## Phkg2 (Phosphorylase b kinase gamma catalytic chain, liver/testis isoform) in Mus musculus [Q9DB30]

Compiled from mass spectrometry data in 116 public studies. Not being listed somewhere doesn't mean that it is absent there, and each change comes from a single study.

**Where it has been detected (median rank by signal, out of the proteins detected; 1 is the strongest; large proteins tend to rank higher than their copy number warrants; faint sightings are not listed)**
* nucleus pulposus; #1900 of 4300 (1 study)
* lung neutrophils; #2000 of 4200 (1 study)
* dorsal root ganglion; #3000 of 8800 (2 studies, 2600 to 3400)
* bone marrow neutrophils; #2000 of 4000 (3 studies, 1800 to 2600)
* spermatocytes; #2800 of 7000 (1 study)
* liver; #2600 of 5300 (60 studies, middle half 2100 to 2900)
* nucleus accumbens; #2700 of 5400 (1 study)
* hepatocytes; #3200 of 7600 (3 studies, 2100 to 4000)
* heart; #2800 of 5600 (2 studies, 2000 to 3700)
* bone marrow inflammatory monocytes; #3400 of 6700 (1 study)
* primary neurons; #4100 of 9200 (1 study)
* spermatogonia; #3700 of 7300 (1 study)
* bone marrow; #3900 of 7600 (2 studies, 3800 to 4000)
* spinal cord stem cell cultures; #3900 of 7700 (1 study)
* pancreas; #4000 of 7900 (1 study)
* hippocampus; #3700 of 6600 (2 studies, 3500 to 3800)
* cultured microglia; #3900 of 7000 (1 study)
* heart left ventricle; #3400 of 5100 (1 study)
* AML cells; #3600 of 5600 (1 study)
* blood myeloid cells; #3800 of 6000 (1 study)
* brown adipose tissue; #4200 of 7000 (2 studies, 3300 to 5000)
* spinal cord macrophages; #4600 of 8400 (1 study)
* microglia; #4300 of 7400 (3 studies, 3900 to 6400)
* hippocampal neurons; #4500 of 8000 (1 study)
* hematopoietic progenitor cells; #4100 of 6600 (1 study)
* subcutaneous adipose tissue; #4900 of 8700 (1 study)
* colon epithelial cells; #4700 of 7700 (1 study)
* cerebral cortex; #4600 of 7200 (3 studies, 3900 to 5400)
* kidney; #5600 of 11000 (1 study)
* hypothalamus; #4400 of 6600 (2 studies, 4000 to 4900)
* visceral adipose tissue; #5200 of 8700 (1 study)
* bone marrow-derived macrophages; #4700 of 7200 (2 studies, 4400 to 5000)
* colon; #5400 of 8800 (1 study)
* brain; #5100 of 7600 (7 studies, 730 to 5400)
* thalamus; #5600 of 8800 (1 study)
* blood progenitor cells; #5400 of 8300 (1 study)
* striatum; #5700 of 8800 (1 study)
* embryonic fibroblasts; #5800 of 8800 (1 study)
* testis; #5800 of 8600 (1 study)
* IMG microglial cells; #5700 of 8100 (1 study)
* lung; #6400 of 9700 (1 study)

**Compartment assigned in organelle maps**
* cytoplasm; liver

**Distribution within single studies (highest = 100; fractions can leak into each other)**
* cultured microglia 100, microglia 21, BV-2 cells 4
* liver 100, brain 31, kidney 24
* sciatic nerve 100, dorsal root ganglion 94, dorsal spinal cord 35, paw skin 31

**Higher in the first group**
* lysolecithin lesion at 14 dpi vs no injection, in corpus callosum of mice: quantified only in 14 dpi (n=5)
* 50 nM rapamycin (40 h) vs DMSO in Elp3 knockout cells, in mouse EPP2 pancreatic cancer cells with doxycycline-induced Cas9: 1.5-fold (n=5)
* p62 T352A knock-in vs p62 wild type, both with hepatocyte Atg7 knockout, in cytoplasmic fraction of livers from 3-month-old C57BL/6 mice: 1.8-fold
* 32 °C vs 37 °C, both in 350 mOsm/l medium, in quiescent primary lung fibroblasts from mice, grown to confluence in culture: 1.5-fold (n=2)
* Psmb7 knockout vs ROSA control knockout, both stimulated with LPS, in RAW264.7-Dox-Cas9 mouse macrophage cells with Cas9 induced by doxycycline: 1.7-fold (n=3)

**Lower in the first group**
* GATA-2 -77 enhancer mutant vs wild type, in FACS-sorted blood progenitor cells from mice: 1.5-fold (n=3)
* Candida albicans infection (5 days) vs PBS injection, in flow-sorted bone marrow neutrophils of adult mice: 2.3-fold (n=3)
* wild-type C. rodentium-attached cells (6 dpi) vs uninfected, in EpCAM+ colonic epithelial cells sorted from distal colon of C57BL/6 mice: 1.6-fold (n=3)
* CRM12 C. rodentium-attached cells (6 dpi) vs uninfected, in EpCAM+ colonic epithelial cells sorted from distal colon of C57BL/6 mice: 1.6-fold (n=3)
* AML1-ETO-driven vs MLL-AF9-driven leukemia, in leukemia stem cell-enriched GFP+Kit+ bone marrow cells from mice transplanted with LSK cells transduced with an oncogene: 4.8-fold (n=4)
* CDAHFD vs regular chow, in liver of mice: 1.6-fold (n=6)
* CCl4 vs olive oil control, in liver of male C57BL/6 mice: 1.6-fold (n=3)
* liver-specific Lonp1 knockout vs wild type, in liver of mice: 2-fold (n=3)
* hepatocyte-specific Atg7 knockout vs control, in cytoplasmic fraction of livers from 3-month-old C57BL/6 mice: 2-fold
* zygotene vs leptotene spermatocytes, in sorted male germ cells from mouse testis: 1.9-fold (n=3)
* early diplotene vs late pachytene spermatocytes, in sorted male germ cells from mouse testis: 1.5-fold (n=3)
* fluvastatin pre-treatment vs none, both LPS + IL-4 in normal medium, in splenic B cells from adult C57BL/6J mice: 5.5-fold (n=4)
* Mov10l1 conditional knockout vs littermate control, in testes of adult mice: 1.9-fold (n=5)

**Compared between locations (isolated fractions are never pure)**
* dorsal spinal cord vs dorsal root ganglia, in Mus musculus: 2.6-fold lower (n=6)
* kidney vs liver, ZT4, in Mus musculus nuclear extract: 7.4-fold lower (n=3)
* kidney vs liver, ZT7, in Mus musculus nuclear extract: 15-fold lower (n=3)
* kidney vs liver, ZT10, in Mus musculus nuclear extract: 11-fold lower (n=3)
* liver vs brain, in Mus musculus: 2.5-fold higher (n=2)
* liver vs brain, in Mus musculus: 3.2-fold higher (n=2)
* lung vs liver, ZT7, in Mus musculus nuclear extract: 8.4-fold lower (n=3)
* lung vs liver, ZT10, in Mus musculus nuclear extract: 11-fold lower (n=3)